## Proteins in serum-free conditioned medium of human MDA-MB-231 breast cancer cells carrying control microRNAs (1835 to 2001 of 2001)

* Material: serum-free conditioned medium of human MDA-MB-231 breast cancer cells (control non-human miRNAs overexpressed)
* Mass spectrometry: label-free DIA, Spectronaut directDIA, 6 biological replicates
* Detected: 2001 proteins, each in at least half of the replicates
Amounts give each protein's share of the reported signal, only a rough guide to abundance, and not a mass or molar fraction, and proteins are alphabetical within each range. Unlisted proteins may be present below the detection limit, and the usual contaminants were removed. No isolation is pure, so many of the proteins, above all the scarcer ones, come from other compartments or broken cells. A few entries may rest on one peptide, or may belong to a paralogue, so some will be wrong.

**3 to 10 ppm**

| symbol | accession | description |
| --- | --- | --- |
| ARIH2 | O95376 | E3 ubiquitin-protein ligase ARIH2 |
| ATP5F1A | P25705 | ATP synthase F(1) complex subunit alpha, mitochondrial |
| CDH13 | P55290 | Cadherin-13 |
| CEP170 | Q5SW79 | Centrosomal protein of 170 kDa |
| CHMP3 | Q9Y3E7 | Charged multivesicular body protein 3 |
| CMTR1 | Q8N1G2 | Cap-specific mRNA (nucleoside-2'-O-)-methyltransferase 1 |
| CP | P00450 | Ceruloplasmin |
| CTNNA1 | P35221 | Catenin alpha-1 |
| DBI | P07108 | Acyl-CoA-binding protein |
| DRG1 | Q9Y295 | Developmentally-regulated GTP-binding protein 1 |
| FARSA | Q9Y285 | Phenylalanine--tRNA ligase alpha subunit |
| GABARAPL2 | P60520 | Gamma-aminobutyric acid receptor-associated protein-like 2 |
| GALNT6 | Q8NCL4 | Polypeptide N-acetylgalactosaminyltransferase 6 |
| HP1BP3 | Q5SSJ5 | Heterochromatin protein 1-binding protein 3 |
| LTBP3 | Q9NS15 | Latent-transforming growth factor beta-binding protein 3 |
| NAE1 | Q13564 | NEDD8-activating enzyme E1 regulatory subunit |
| PHPT1 | Q9NRX4 | 14 kDa phosphohistidine phosphatase |
| PRPS1L1/PRPS1 | P21108 | Ribose-phosphate pyrophosphokinase 3 |
| RAD50 | Q92878 | DNA repair protein RAD50 |
| RIC8A | Q9NPQ8 | Chaperone Ric-8A |
| RRAS2 | P62070 | Ras-related protein R-Ras2 |
| SECTM1 | Q8WVN6 | Secreted and transmembrane protein 1 |
| SLC4A1AP | Q9BWU0 | Kanadaptin |
| SMARCA2 | A0A0U1RR26 | Probable global transcription activator SNF2L2 |
| SPP2 | Q13103 | Secreted phosphoprotein 24 |
| TBC1D13 | Q9NVG8 | TBC1 domain family member 13 |
| TSPAN9 | O75954 | Tetraspanin-9 |
| TXNDC16 | Q9P2K2 | Thioredoxin domain-containing protein 16 |
| UBE2Z | Q9H832 | Ubiquitin-conjugating enzyme E2 Z |

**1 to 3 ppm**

| symbol | accession | protein name |
| --- | --- | --- |
| ADRM1 | Q16186 | Proteasomal ubiquitin receptor ADRM1 |
| AGO3/AGO4/AGO2/… | Q9H9G7 | Protein argonaute-3 |
| ANXA4 | P09525 | Annexin A4 |
| ATL3 | Q6DD88 | Atlastin-3 |
| BCCIP | Q9P287 | BRCA2 and CDKN1A-interacting protein |
| C1GALT1C1 | Q96EU7 | C1GALT1-specific chaperone 1 |
| C1QBP | Q07021 | Complement component 1 Q subcomponent-binding protein, mitochondrial |
| C1QTNF3 | Q9BXJ4 | Complement C1q tumor necrosis factor-related protein 3 |
| C4BPA | P04003 | C4b-binding protein alpha chain |
| CCAR2 | Q8N163 | Cell cycle and apoptosis regulator protein 2 |
| CCDC43 | Q96MW1 | Coiled-coil domain-containing protein 43 |
| CIAO2B | Q9Y3D0 | Cytosolic iron-sulfur assembly component 2B |
| CLIC6 | Q96NY7 | Chloride intracellular channel protein 6 |
| CNBP | P62633 | CCHC-type zinc finger nucleic acid binding protein |
| DBNL | Q9UJU6 | Drebrin-like protein |
| ECE1 | P42892 | Endothelin-converting enzyme 1 |
| EIF2B5 | Q13144 | Translation initiation factor eIF2B subunit epsilon |
| ELMO1/ELMO2 | Q92556 | Engulfment and cell motility protein 1 |
| FLII | Q13045 | Protein flightless-1 homolog |
| GNPNAT1 | Q96EK6 | Glucosamine 6-phosphate N-acetyltransferase |
| GSTZ1 | A0A0A0MR33 | Maleylacetoacetate isomerase |
| H1-0 | P07305 | Histone H1.0 |
| LIPG | Q9Y5X9 | Endothelial lipase |
| MILR1 | Q7Z6M3 | Allergin-1 |
| MYH10 | P35580 | Myosin-10 |
| NCKAP1 | Q9Y2A7 | Nck-associated protein 1 |
| NPPB | P16860 | Natriuretic peptides B |
| PCOLCE | Q15113 | Procollagen C-endopeptidase enhancer 1 |
| PDCL3 | Q9H2J4 | Phosducin-like protein 3 |
| PIP4K2A/PIP4K2B | P48426 | Phosphatidylinositol 5-phosphate 4-kinase type-2 alpha |
| PKP1 | Q13835 | Plakophilin-1 |
| PLAUR | Q03405 | Urokinase plasminogen activator surface receptor |
| PLCG1 | P19174 | 1-phosphatidylinositol 4,5-bisphosphate phosphodiesterase gamma-1 |
| PPP4R1 | Q8TF05 | Serine/threonine-protein phosphatase 4 regulatory subunit 1 |
| PRPS2 | P11908 | Ribose-phosphate pyrophosphokinase 2 |
| RALA | P11233 | Ras-related protein Ral-A |
| RNMT | O43148 | mRNA cap guanine-N(7) methyltransferase |
| RPL30 | P62888 | Large ribosomal subunit protein eL30 |
| SERPINA10 | Q9UK55 | Protein Z-dependent protease inhibitor |
| SETD3 | Q86TU7 | Actin-histidine N-methyltransferase |
| STAU1 | O95793 | Double-stranded RNA-binding protein Staufen homolog 1 |
| TMEM109 | Q9BVC6 | Voltage-gated monoatomic cation channel TMEM109 |
| TPD52 | P55327 | Tumor protein D52 |
| TRA2A | Q13595 | Transformer-2 protein homolog alpha |
| TRNT1 | Q96Q11 | CCA tRNA nucleotidyltransferase 1, mitochondrial |
| WDR45B | Q5MNZ6 | WD repeat domain phosphoinositide-interacting protein 3 |
| XRCC1 | P18887 | DNA repair protein XRCC1 |

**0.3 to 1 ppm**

| symbol | accession | protein |
| --- | --- | --- |
| ARMT1 | Q9H993 | Damage-control phosphatase ARMT1 |
| B3GNT2 | Q9NY97 | N-acetyllactosaminide beta-1,3-N-acetylglucosaminyltransferase 2 |
| BMP4 | P12644 | Bone morphogenetic protein 4 |
| BMPER | Q8N8U9 | BMP-binding endothelial regulator protein |
| CDON | Q4KMG0 | Cell adhesion molecule-related/down-regulated by oncogenes |
| CUL2 | Q13617 | Cullin-2 |
| CXCL8 | P10145 | Interleukin-8 |
| FUT8 | Q9BYC5 | Alpha-(1,6)-fucosyltransferase |
| HEG1 | Q9ULI3 | Protein HEG homolog 1 |
| HYI | Q5T013 | Putative hydroxypyruvate isomerase |
| IGF2 | P01344 | Insulin-like growth factor 2 |
| IMUP | Q9GZP8 | Immortalization up-regulated protein |
| MRE11 | P49959 | Double-strand break repair protein MRE11 |
| NR2C2AP | Q86WQ0 | Nuclear receptor 2C2-associated protein |
| PDHB | P11177 | Pyruvate dehydrogenase E1 component subunit beta, mitochondrial |
| POF1B | Q8WVV4 | Protein POF1B |
| PTPRA | P18433 | Receptor-type tyrosine-protein phosphatase alpha |
| RMDN1 | Q96DB5 | Regulator of microtubule dynamics protein 1 |
| UBE2D3/UBE2D2 | P61077 | Ubiquitin-conjugating enzyme E2 D3 |
| UNC45A | Q9H3U1 | Protein unc-45 homolog A |

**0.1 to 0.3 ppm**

| gene | protein id | protein |
| --- | --- | --- |
| ABHD10 | Q9NUJ1 | Palmitoyl-protein thioesterase ABHD10, mitochondrial |
| ACTA2/ACTG2 | P62736 | Actin, aortic smooth muscle |
| AIMP2 | Q13155 | Aminoacyl tRNA synthase complex-interacting multifunctional protein 2 |
| CCN3 | P48745 | CCN family member 3 |
| DEPDC4 | E9PGM3 | DEP domain-containing protein 4 |
| INPP1 | P49441 | Inositol polyphosphate 1-phosphatase |
| PFKL | P17858 | ATP-dependent 6-phosphofructokinase, liver type |
| PTPRU | Q92729 | Receptor-type tyrosine-protein phosphatase U |
| RPL36A/RPL36AL | P83881 | Large ribosomal subunit protein eL42 |
| SHMT1 | P34896 | Serine hydroxymethyltransferase, cytosolic |
| TSPAN14 | Q8NG11 | Tetraspanin-14 |
| VLDLR | P98155 | Very low-density lipoprotein receptor |

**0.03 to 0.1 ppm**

| gene | accession | name |
| --- | --- | --- |
| EIF2AK2 | P19525 | Interferon-induced, double-stranded RNA-activated protein kinase |
| ESAM | Q96AP7 | Endothelial cell-selective adhesion molecule |
| MRC2 | Q9UBG0 | C-type mannose receptor 2 |
| MT2A | P02795 | Metallothionein-2 |
| RPL38 | P63173 | Large ribosomal subunit protein eL38 |
| SLIT2 | O94813 | Slit homolog 2 protein |

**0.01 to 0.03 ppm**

| gene | accession | protein |
| --- | --- | --- |
| CST1 | P01037 | Cystatin-SN |
| DDX39A | O00148 | ATP-dependent RNA helicase DDX39A |
| HNRNPM | P52272 | Heterogeneous nuclear ribonucleoprotein M |
| IFT25 | Q9Y547 | Intraflagellar transport protein 25 homolog |
| IGFALS | P35858 | Insulin-like growth factor-binding protein complex acid labile subunit |
| NISCH | Q9Y2I1 | Nischarin |
| NOP14 | P78316 | Nucleolar protein 14 |
| RPN1 | P04843 | Dolichyl-diphosphooligosaccharide--protein glycosyltransferase subunit 1 |
| STAM | Q92783 | Signal transducing adapter molecule 1 |
| UHRF1 | Q96T88 | E3 ubiquitin-protein ligase UHRF1 |

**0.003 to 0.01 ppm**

| gene | accession | description |
| --- | --- | --- |
| ANGPTL3 | Q9Y5C1 | Angiopoietin-related protein 3 |
| BANF1 | O75531 | Barrier-to-autointegration factor |
| COL10A1 | Q03692 | Collagen alpha-1(X) chain |
| DERA | Q9Y315 | Deoxyribose-phosphate aldolase |
| F9 | P00740 | Coagulation factor IX |
| GUK1 | Q16774 | Guanylate kinase |
| KIRREL1 | Q96J84 | Kin of IRRE-like protein 1 |
| PLXDC2 | Q6UX71 | Plexin domain-containing protein 2 |
| RPL36 | Q9Y3U8 | Large ribosomal subunit protein eL36 |
| SCAMP3 | O14828 | Secretory carrier-associated membrane protein 3 |
| TCERG1 | O14776 | Transcription elongation regulator 1 |

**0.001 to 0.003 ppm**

| gene | protein id | protein |
| --- | --- | --- |
| ARSA | P15289 | Arylsulfatase A |
| C3P1 | Q6ZMU1 | Putative protein C3P1 |
| CDA | P32320 | Cytidine deaminase |
| HSPBP1 | Q9NZL4 | Hsp70-binding protein 1 |
| NELFB | Q8WX92 | Negative elongation factor B |
| POMGNT1 | Q8WZA1 | Protein O-linked-mannose beta-1,2-N-acetylglucosaminyltransferase 1 |
| SHBG | P04278 | Sex hormone-binding globulin |
| SRP68 | Q9UHB9 | Signal recognition particle subunit SRP68 |
| TNPO2 | O14787 | Transportin-2 |
| TTC38 | Q5R3I4 | Tetratricopeptide repeat protein 38 |

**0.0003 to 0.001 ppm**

| gene | accession | protein |
| --- | --- | --- |
| ATG3 | Q9NT62 | Ubiquitin-like-conjugating enzyme ATG3 |
| BCL2L1 | Q07817 | Bcl-2-like protein 1 |
| F3 | P13726 | Tissue factor |
| LRPAP1 | P30533 | Alpha-2-macroglobulin receptor-associated protein |
| OGFR | Q9NZT2 | Opioid growth factor receptor |
| RPS24 | P62847 | Small ribosomal subunit protein eS24 |
| VPS26B | Q4G0F5 | Vacuolar protein sorting-associated protein 26B |

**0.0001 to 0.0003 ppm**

| gene name | protein id | description |
| --- | --- | --- |
| CPN1 | P15169 | Carboxypeptidase N catalytic chain |
| FNTA | P49354 | Protein farnesyltransferase/geranylgeranyltransferase type-1 subunit alpha |
| LRRC15 | Q8TF66 | Leucine-rich repeat-containing protein 15 |
| PPP2CB | P62714 | Serine/threonine-protein phosphatase 2A catalytic subunit beta isoform |
| UBE4A | Q14139 | Ubiquitin conjugation factor E4 A |
| VDAC2 | P45880 | Non-selective voltage-gated ion channel VDAC2 |
| ZBTB8OS | Q8IWT0 | Protein archease |

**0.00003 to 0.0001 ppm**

| gene | accession | protein name |
| --- | --- | --- |
| ARF6 | P62330 | ADP-ribosylation factor 6 |
| GCLM | P48507 | Glutamate--cysteine ligase regulatory subunit |
| IFI35 | P80217 | Interferon-induced 35 kDa protein |
| LGALS7 | P47929 | Galectin-7 |

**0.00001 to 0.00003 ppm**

| gene | accession | name |
| --- | --- | --- |
| FGFRL1 | Q8N441 | Fibroblast growth factor receptor-like 1 |
| MAD2L1 | Q13257 | Mitotic spindle assembly checkpoint protein MAD2A |

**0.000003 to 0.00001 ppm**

| symbol | accession | name |
| --- | --- | --- |
| EDN2 | P20800 | Endothelin-2 |

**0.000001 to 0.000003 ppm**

| gene name | accession | protein |
| --- | --- | --- |
| LIPA | P38571 | Lysosomal acid lipase/cholesteryl ester hydrolase |